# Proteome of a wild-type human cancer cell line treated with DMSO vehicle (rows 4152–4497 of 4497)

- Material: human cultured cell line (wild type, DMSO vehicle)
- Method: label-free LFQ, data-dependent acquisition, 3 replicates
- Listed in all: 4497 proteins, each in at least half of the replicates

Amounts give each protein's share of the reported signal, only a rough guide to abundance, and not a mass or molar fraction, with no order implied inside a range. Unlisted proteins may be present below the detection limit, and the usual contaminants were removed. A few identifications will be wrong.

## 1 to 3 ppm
- ACBD6
- ACSL4
- ADAM17
- AFF4
- AGAP3
- AGMAT
- ALG10/ALG10B
- ALG3
- ALG6
- ANAPC4
- ANKRD16
- ANKS1A
- ANXA1
- AP4M1
- AP4S1
- APOOL
- ARHGEF2
- ARMC8
- ATG101
- ATP6V0D2
- ATPAF2
- ATR
- B3GAT3
- B3GLCT
- B4GALT1
- BAD
- BAZ2A
- BCL10
- BCL2L13
- BET1
- BNIP2/ATCAY
- BRD7
- C18orf21
- C2CD5
- CAB39L
- CAMLG
- CCDC137
- CCDC93
- CCNL1
- CD46
- CDK8
- CDKAL1
- CDKN2AIP
- CDKN2AIPNL
- CDS2
- CELSR2
- CEP97
- CFAP36
- CHAMP1
- CHCHD1
- CHEK2
- CHMP2A
- CLASRP
- CLDN4
- CLP1
- COMTD1
- COQ8B
- CRADD
- CRTC1
- CRTC2
- CTU1
- CYP20A1
- DCTN5
- DDAH1
- DFFB
- DHX40
- DNAJC21
- DNTTIP1
- DPCD
- DPH1
- DSN1
- DYNLT3
- ECE1
- EDRF1
- EIF4A2
- ELP4
- ENDOD1
- ENTPD2
- EPN3
- EPS8
- ERCC6L
- ERI1
- ESR1
- ETNK1
- F8A1
- FAF1
- FAM177A1
- FAM76B
- FAM83D
- FAM98C
- FASTKD5
- FNBP4
- FPGS
- FREM2
- FUCA1
- FYTTD1
- GABARAP/GABARAPL1
- GCC1
- GCC2
- GDE1
- GEMIN6
- GFER
- GLE1
- GLT8D1
- GOLGA7
- GOPC
- GPAT4
- GPATCH1
- GPATCH11
- GSTCD
- GSTM4/GSTM1
- GTF2E1
- GXYLT1
- HAUS3
- HAUS4
- HAUS8
- HEATR5B
- HIRIP3
- HLA-C
- HMMR
- HMOX1
- HSD17B7
- HSPA13
- HTRA2
- HUS1
- INCENP
- INPP5K
- INTS12
- INTS15
- IVNS1ABP
- KAT8
- KCNAB2
- KCTD15
- KDM3A
- KIAA2013
- KIF15
- KIF1C
- KIF3A
- KIFAP3
- KIN
- KRAS
- LANCL2
- LENG9
- LGALSL
- LRRC41
- MAP2K6
- MAPK8
- MCRIP1
- MDK
- MDP1
- MECR
- MED1
- MED25
- METTL2B/METTL2A
- METTL5
- MIOS
- MIS12
- MKRN2
- MLLT1
- MPV17L2
- MRM1
- MTM1
- MTMR12
- MYO9B
- NAA38
- NAA40
- NAAA
- NBN
- NDC1
- NDE1
- NDOR1
- NECAP1
- NECAP2
- NEMP1
- NEPRO
- NF1
- NHEJ1
- NHSL3
- NISCH
- NMNAT1
- NOA1
- NOL8
- NR2F2
- NSMCE1
- NSMCE4A
- NSRP1
- NUDT15
- ORC6
- OSBPL10
- OSBPL1A
- OTULIN
- PALS1
- PARG
- PARVB
- PBX1
- PCF11
- PEX14
- PIAS2/PIAS1
- PIAS4
- PIEZO1
- PIK3R2
- PLGRKT
- PML
- PNPLA6
- POLG
- POLG2
- PPCDC
- PPM1D
- PPM1H
- PPP1R12C
- PRKAR1B
- PRKD2
- PRMT7
- PRPF39
- PSMC3IP
- PSTPIP2
- PTGR2
- PTGR3
- PTPN9
- PWWP2A
- RAB5IF
- RABEPK
- RALGAPA1
- RAMAC
- RBM24/RBM38
- RBM45
- RBM4B
- RBMS1/RBMS3
- RBMX2
- RBMXL1
- RDH14
- RFX5
- RIOK2
- RMC1
- RMI2
- RNF167
- RNF214
- RNF25
- RP2
- RPP14
- RRAGC/RRAGD
- S100A14
- SDF2L1
- SELENOF
- SELENOS
- SEMA4C
- SETD1A
- SGF29
- SIAE
- SIKE1
- SIRT6
- SLC25A19
- SLC25A30
- SLC25A40
- SLC35B1
- SLC6A6
- SLC9A1
- SMC6
- SORBS3
- SORT1
- SPAG1
- SRR
- STAT2
- STBD1
- STEEP1
- SYNRG
- SYS1
- TAF10
- TAF5
- TAF7
- TAP1
- TAP2
- TASOR2
- TBX2/TBX3
- TEFM
- TFAP4
- THADA
- THAP12
- TIMM10B
- TMCO6
- TMEM106B
- TMEM115
- TMEM126B
- TMEM161A
- TMEM168
- TMEM209
- TMEM38B
- TMLHE
- TMT1B
- TMUB1
- TMUB2
- TNK1
- TOP3A
- TOR1B
- TOR3A
- TRAF4
- TRAPPC10
- TRAPPC12
- TRAPPC2B/TRAPPC2
- TRAPPC5
- TRIAP1
- TRIP10
- TSC2
- TTC33
- TTC39A
- TVP23B
- UBAP2
- UBL7
- UGT1A6
- UIMC1
- ULK3
- UNC93B1
- URI1
- USF2/USF1
- USP3
- VIPAS39
- VPS36
- VPS39
- WDFY1
- WDR70
- XIAP
- YAF2
- YIF1B
- ZBTB11
- ZC3H8
- ZCCHC3
- ZFAND1
- ZHX1
- ZNF148
- ZNF22
- ZNF280C
- ZNF512B
- ZNF609
- ZNHIT3
- ZZEF1

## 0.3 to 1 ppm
- CEP76
- CGNL1
- GRB7
- LIG4
- MYL6B
- NOTCH3
- P3H1
- RAB27B
- SCRN3
- TOPBP1
- TUBA4A